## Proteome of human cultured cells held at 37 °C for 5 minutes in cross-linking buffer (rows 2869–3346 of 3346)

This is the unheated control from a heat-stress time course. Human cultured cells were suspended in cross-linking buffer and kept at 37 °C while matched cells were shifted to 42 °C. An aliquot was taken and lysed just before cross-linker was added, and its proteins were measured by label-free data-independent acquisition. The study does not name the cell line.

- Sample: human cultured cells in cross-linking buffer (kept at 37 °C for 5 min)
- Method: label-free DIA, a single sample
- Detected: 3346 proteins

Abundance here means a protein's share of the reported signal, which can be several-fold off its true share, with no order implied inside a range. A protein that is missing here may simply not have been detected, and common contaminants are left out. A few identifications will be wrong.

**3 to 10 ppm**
- AAR2 [Q9Y312]
- ABCB10 [Q9NRK6]
- ABCB7 [O75027]
- ABI1 [Q8IZP0]
- ABLIM1 [O14639]
- ACADSB [P45954]
- ACOT8 [O14734]
- ADA [P00813]
- ADARB1 [P78563]
- ADK [P55263]
- AFG1L [Q8WV93]
- AGAP1/AGAP5/AGAP11 [Q9UPQ3]
- AGFG1 [P52594]
- AKAP13 [Q12802]
- AKAP17A [Q02040]
- AKAP8 [O43823]
- ALDH3B1 [P43353]
- ALG9 [Q9H6U8]
- ANAPC4 [Q9UJX5]
- ANXA8/ANXA8L1 [P13928]
- AP5B1 [Q2VPB7]
- APLP2 [Q06481]
- APPL1 [Q9UKG1]
- ARFGAP1 [Q8N6T3]
- ARFGAP3 [Q9NP61]
- ARFGEF2 [Q9Y6D5]
- ARID1A [O14497]
- ASB9 [Q96DX5]
- ASCC3 [Q8N3C0]
- ATF7 [P17544]
- ATM [Q13315]
- ATP11C [Q8NB49]
- AVEN [Q9NQS1]
- BAZ2A [Q9UIF9]
- BID [P55957]
- BLOC1S3 [Q6QNY0]
- BPTF [Q12830]
- BUB1B [O60566]
- BUD31 [P41223]
- C19orf47 [Q8N9M1]
- C2CD2 [Q9Y426]
- C3 [P01024]
- CAAP1 [Q9H8G2]
- CAB39 [Q9Y376]
- CALD1 [Q05682]
- CAMSAP3 [Q9P1Y5]
- CCDC6 [Q16204]
- CD99 [P14209]
- CDC42EP1 [Q00587]
- CDK12 [Q9NYV4]
- CDK5RAP1 [Q96SZ6]
- CDK9 [P50750]
- CDKAL1 [Q5VV42]
- CELSR2 [Q9HCU4]
- CEP170 [Q5SW79]
- CHAF1A [Q13111]
- CHCHD1 [Q96BP2]
- CHD3 [Q12873]
- CHRAC1 [Q9NRG0]
- CLASP2 [O75122]
- CLPB [Q9H078]
- CMTR1 [Q8N1G2]
- CNNM3 [Q8NE01]
- CNPY4 [Q8N129]
- COA4 [Q9NYJ1]
- COL4A2 [P08572]
- CRELD1 [Q96HD1]
- CTAGE1 [Q96RT6]
- CTBP1 [Q13363]
- DCPS [Q96C86]
- DDX10 [Q13206]
- DDX41 [Q9UJV9]
- DEGS1 [O15121]
- DLG1 [Q12959]
- DMAP1 [Q9NPF5]
- DNAAF10 [Q96MX6]
- DPY30 [Q9C005]
- DUS3L [Q96G46]
- DVL2 [O14641]
- EARS2 [Q5JPH6]
- EED [O75530]
- EFL1 [Q7Z2Z2]
- EGFL7 [Q9UHF1]
- EGLN1 [Q9GZT9]
- EHBP1L1 [Q8N3D4]
- EIF2AK4 [Q9P2K8]
- EIF2D [P41214]
- ELOA [Q14241]
- ELP2 [Q6IA86]
- EMC3 [Q9P0I2]
- EMC8 [O43402]
- EP300/CREBBP [Q09472]
- EPHA2 [P29317]
- EPHB4 [P54760]
- EPN1 [Q9Y6I3]
- EPS15L1 [Q9UBC2]
- ERCC5 [P28715]
- ERCC6 [Q03468]
- ERICH1 [Q86X53]
- ERLEC1 [Q96DZ1]
- ESCO2 [Q56NI9]
- ESF1 [Q9H501]
- EXOC2 [Q96KP1]
- EXOC7 [Q9UPT5]
- FAHD2B/FAHD2A [Q6P2I3]
- FAM83B [Q5T0W9]
- FANCD2 [Q9BXW9]
- FBLN1 [P23142]
- FBXO17 [Q96EF6]
- FBXO22 [Q8NEZ5]
- FECH [P22830]
- FHOD1 [Q9Y613]
- FKBP5 [Q13451]
- FKBP9 [O95302]
- FMNL1 [O95466]
- FNBP4 [Q8N3X1]
- FNDC3B [Q53EP0]
- FNTA [P49354]
- FOXK2/FOXK1 [Q01167]
- GCLM [P48507]
- GLCCI1 [Q86VQ1]
- GLMN [Q92990]
- GNAQ [P50148]
- GOSR2 [O14653]
- GRB2 [P62993]
- GSS [P48637]
- GTF2B [Q00403]
- GTF2E2 [P29084]
- GTF2F1 [P35269]
- GTF3C4 [Q9UKN8]
- GUF1 [Q8N442]
- HBS1L [Q9Y450]
- HECTD4 [Q9Y4D8]
- HINT3 [Q9NQE9]
- HIP1R [O75146]
- HMCES [Q96FZ2]
- HMGCL [P35914]
- HS2ST1 [Q7LGA3]
- HSD17B11 [Q8NBQ5]
- IGF1R [P08069]
- IKBKB [O14920]
- IMP4 [Q96G21]
- INTS1 [Q8N201]
- INTS4 [Q96HW7]
- INTS5 [Q6P9B9]
- INTS6 [Q9UL03]
- INTS7 [Q9NVH2]
- ITGA3 [P26006]
- ITPA [Q9BY32]
- IVNS1ABP [Q9Y6Y0]
- KANK1 [Q14678]
- KCMF1 [Q9P0J7]
- KDM3B [Q7LBC6]
- KIAA1671 [Q9BY89]
- KIF13A [Q9H1H9]
- KIF21A [Q7Z4S6]
- KLC4 [Q9NSK0]
- KNTC1 [P50748]
- KYAT1 [Q16773]
- LACTB2 [Q53H82]
- LAMB3 [Q13751]
- LARP7 [Q4G0J3]
- LEO1 [Q8WVC0]
- LRP8 [Q14114]
- LRRC8E [Q6NSJ5]
- LSG1 [Q9H089]
- LTN1 [O94822]
- LUZP1 [Q86V48]
- LY6K [Q17RY6]
- MAP7D1 [Q3KQU3]
- MAPK3 [P27361]
- MARS2 [Q96GW9]
- MCM3AP [O60318]
- MCRIP2 [Q9BUT9]
- MECP2 [P51608]
- MED15 [Q96RN5]
- MET [P08581]
- METTL15 [A6NJ78]
- MFN2 [O95140]
- MID1 [O15344]
- MLST8 [Q9BVC4]
- MMTAG2 [Q9BU76]
- MOSPD2 [Q8NHP6]
- MPC2 [O95563]
- MPZL1 [O95297]
- MRPL27 [Q9P0M9]
- MRPL48 [Q96GC5]
- MRPS25 [P82663]
- MSMO1 [Q15800]
- MTA1 [Q13330]
- MTA3 [Q9BTC8]
- MTFR1 [Q15390]
- MTIF2 [P46199]
- MTO1 [Q9Y2Z2]
- MVB12A [Q96EY5]
- MYCBP2 [O75592]
- MYO5C [Q9NQX4]
- NAA10 [P41227]
- NCAPD3 [P42695]
- NCBP3 [Q53F19]
- NCOA5 [Q9HCD5]
- NDUFA7 [O95182]
- NDUFAF4 [Q9P032]
- NDUFB5 [O43674]
- NDUFB6 [O95139]
- NEDD8 [Q15843]
- NELFB [Q8WX92]
- NIF3L1 [Q9GZT8]
- NIT1 [Q86X76]
- NLN [Q9BYT8]
- NME6 [O75414]
- NOA1 [Q8NC60]
- NPR1 [P16066]
- NPTX1 [Q15818]
- NSD2 [O96028]
- NT5DC2 [Q9H857]
- NUDCD1 [Q96RS6]
- NUDT1 [P36639]
- NUDT9 [Q9BW91]
- ODR4 [Q5SWX8]
- ORC5 [O43913]
- OSBPL10 [Q9BXB5]
- OXSM [Q9NWU1]
- P3H2 [Q8IVL5]
- PAK1IP1 [Q9NWT1]
- PAPOLB/PAPOLA [Q9NRJ5]
- PARP10 [Q53GL7]
- PARVA [Q9NVD7]
- PAXBP1 [Q9Y5B6]
- PBRM1 [Q86U86]
- PCM1 [Q15154]
- PCYOX1L [Q8NBM8]
- PDCL3 [Q9H2J4]
- PDF [Q9HBH1]
- PDXP [Q96GD0]
- PEX6 [Q13608]
- PGM2 [Q96G03]
- PHC2 [Q8IXK0]
- PHLDB2 [Q86SQ0]
- PIGN [O95427]
- PIGU [Q9H490]
- PIK3C3 [Q8NEB9]
- PIN1 [Q13526]
- PIN4 [Q9Y237]
- PIP4P1 [Q86T03]
- PLAUR [Q03405]
- PLCD3 [Q8N3E9]
- PLEKHA2 [Q9HB19]
- PLGRKT [Q9HBL7]
- PML [P29590]
- PMM2 [O15305]
- PNPO [Q9NVS9]
- POGLUT2 [Q6UW63]
- POLE2 [P56282]
- POLR2D [O15514]
- POLR2H [P52434]
- POLR3A [O14802]
- POMP [Q9Y244]
- PPP1R14B [Q96C90]
- PPP1R18 [Q6NYC8]
- PPP1R9B [Q96SB3]
- PPP4R2 [Q9NY27]
- PPP4R3A [Q6IN85]
- PPP6R3 [Q5H9R7]
- PRC1 [O43663]
- PRKACA [P17612]
- PRRC2B [Q5JSZ5]
- PSME4 [Q14997]
- PSMG2 [Q969U7]
- PTP4A1 [Q93096]
- PTPN12 [Q05209]
- PTPRD/PTPRF/PTPRS [P23468]
- PTRHD1 [Q6GMV3]
- RABEP1 [Q15276]
- RABGAP1 [Q9Y3P9]
- RANBP9 [Q96S59]
- RBPMS [Q93062]
- RCC1L [Q96I51]
- RDH10 [Q8IZV5]
- RHOF [Q9HBH0]
- RIPK1 [Q13546]
- RNF40 [O75150]
- RPIA [P49247]
- S100A16 [Q96FQ6]
- SAMD1 [Q6SPF0]
- SAMHD1 [Q9Y3Z3]
- SAP30BP [Q9UHR5]
- SCAF11 [Q99590]
- SH3PXD2B [A1X283]
- SKP2 [Q13309]
- SLC12A2 [P55011]
- SLC25A4 [P12235]
- SMARCD1 [Q96GM5]
- SMNDC1 [O75940]
- SMYD3 [Q9H7B4]
- SNAP25 [P60880]
- SNX9 [Q9Y5X1]
- SPART [Q8N0X7]
- SPATS2 [Q86XZ4]
- SPECC1 [Q5M775]
- SRCAP [Q6ZRS2]
- SRGAP1/SRGAP2B/SRGAP2C/… [Q7Z6B7]
- SRRM1 [Q8IYB3]
- STAT2 [P52630]
- STAU2 [Q9NUL3]
- STRN [O43815]
- STX10 [O60499]
- STX16 [O14662]
- STX5 [Q13190]
- STX6 [O43752]
- STXBP1 [P61764]
- SUMF1 [Q8NBK3]
- SUN2 [Q9UH99]
- SVIL [O95425]
- TBC1D10B [Q4KMP7]
- TBC1D4 [O60343]
- TBC1D5 [Q92609]
- TCAF1 [Q9Y4C2]
- TIMM10B [Q9Y5J6]
- TJP2 [Q9UDY2]
- TMEM106B [Q9NUM4]
- TMEM126A [Q9H061]
- TNFSF9 [P41273]
- TNRC6B [Q9UPQ9]
- TNS1 [Q9HBL0]
- TRAF2 [Q12933]
- TRIM27 [P14373]
- TRIM33 [Q9UPN9]
- TRIP11 [Q15643]
- TTC28 [Q96AY4]
- TTC38 [Q5R3I4]
- TTF2 [Q9UNY4]
- TTI2 [Q6NXR4]
- TUBB4A/TUBB6 [P04350]
- TUT1 [Q9H6E5]
- TXNDC9 [O14530]
- UBA6 [A0AVT1]
- UBAC1 [Q9BSL1]
- UBAC2 [Q8NBM4]
- UBE3A [Q05086]
- UBXN1 [Q04323]
- UNC13D [Q70J99]
- URB2 [Q14146]
- USP15 [Q9Y4E8]
- USP24 [Q9UPU5]
- USP36 [Q9P275]
- USP48 [Q86UV5]
- UTP3 [Q9NQZ2]
- UTP6 [Q9NYH9]
- UXT [Q9UBK9]
- VANGL1 [Q8TAA9]
- VRK2 [Q86Y07]
- VWA5A [O00534]
- WAC [Q9BTA9]
- WASHC4 [Q2M389]
- WDR26 [Q9H7D7]
- WDR6 [Q9NNW5]
- WDR74 [Q6RFH5]
- WLS [Q5T9L3]
- WTAP [Q15007]
- XAB2 [Q9HCS7]
- YY1 [P25490]
- ZC3HC1 [Q86WB0]
- ZCCHC8 [Q6NZY4]
- ZFC3H1 [O60293]
- ZNF384 [Q8TF68]
- ZNF687 [Q8N1G0]
- ZNF787 [Q6DD87]
- ZWILCH [Q9H900]

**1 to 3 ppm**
- ABHD6 [Q9BV23]
- ADAM15 [Q13444]
- ADCY9 [O60503]
- AKAP8L [Q9ULX6]
- ANKRD17 [O75179]
- ARF5 [P84085]
- ARIH2 [O95376]
- ATG16L1 [Q676U5]
- AURKB [Q96GD4]
- BAZ1A [Q9NRL2]
- BORCS6 [Q96GS4]
- C5orf22 [Q49AR2]
- CCDC22 [O60826]
- CD58 [P19256]
- CEP170B [Q9Y4F5]
- CHCHD5 [Q9BSY4]
- CHD2 [O14647]
- CHD8 [Q9HCK8]
- CLN3 [Q13286]
- COG2 [Q14746]
- COMMD3 [Q9UBI1]
- CRLF3 [Q8IUI8]
- CSRP2 [Q16527]
- CWF19L1 [Q69YN2]
- CYP1B1 [Q16678]
- DCP1A [Q9NPI6]
- ENDOD1 [O94919]
- FAM83H [Q6ZRV2]
- FHIP2A [Q5W0V3]
- FNBP1L [Q5T0N5]
- FOXK1 [P85037]
- GOLGA4 [Q13439]
- GSK3A [P49840]
- GSK3B [P49841]
- GTF2H4 [Q92759]
- GTPBP10 [A4D1E9]
- HAUS7 [Q99871]
- HERC1 [Q15751]
- HFE [Q30201]
- KDM1B [Q8NB78]
- KIAA2013 [Q8IYS2]
- KIF1C [O43896]
- KMT2A [Q03164]
- LMF2 [Q9BU23]
- LRRC1 [Q9BTT6]
- LRRC41 [Q15345]
- LRRC8D [Q7L1W4]
- MALT1 [Q9UDY8]
- MELTF [P08582]
- MON2 [Q7Z3U7]
- MTX3 [Q5HYI7]
- MYO6 [Q9UM54]
- MYO9B [Q13459]
- NDUFAF6 [Q330K2]
- NT5C3A [Q9H0P0]
- OPLAH [O14841]
- OSBPL1A [Q9BXW6]
- OSBPL3 [Q9H4L5]
- OSGEP [Q9NPF4]
- OVCA2 [Q8WZ82]
- OXR1 [Q8N573]
- PANX1 [Q96RD7]
- PEX1 [O43933]
- PHF3 [Q92576]
- PI4KA [P42356]
- PMVK [Q15126]
- POFUT2 [Q9Y2G5]
- PPP1R8 [Q12972]
- PTCD1 [O75127]
- RABGGTB [P53611]
- RICTOR [Q6R327]
- RIMOC1 [A6NDU8]
- RNF126 [Q9BV68]
- RNF31 [Q96EP0]
- S100A13 [Q99584]
- SCO2 [O43819]
- SHC1 [P29353]
- SLC12A3 [P55017]
- SLC35E1 [Q96K37]
- SNX24 [Q9Y343]
- SPAST [Q9UBP0]
- TAF6 [P49848]
- TLK1 [Q9UKI8]
- TRAFD1 [O14545]
- TRIM29 [Q14134]
- TRIP12 [Q14669]
- TRRAP [Q9Y4A5]
- TTC27 [Q6P3X3]
- TTYH3 [Q9C0H2]
- VPS28 [Q9UK41]
- WDR33 [Q9C0J8]
- WDR82 [Q6UXN9]
- ZC3H7A [Q8IWR0]
- ZNF592 [Q92610]

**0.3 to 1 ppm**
- GIT1 [Q9Y2X7]
- MGME1 [Q9BQP7]
- MYO5A [Q9Y4I1]
- PEX5 [P50542]
- PTPRK [Q15262]
- RAI14 [Q9P0K7]
- RBBP6 [Q7Z6E9]
- RNMT [O43148]
- SIPA1L1 [O43166]
- STX12 [Q86Y82]
- TRIM24 [O15164]
- VEZT [Q9HBM0]

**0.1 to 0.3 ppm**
- PHACTR4 [Q8IZ21]
- RNF214 [Q8ND24]

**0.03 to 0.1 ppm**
- PEX11B [O96011]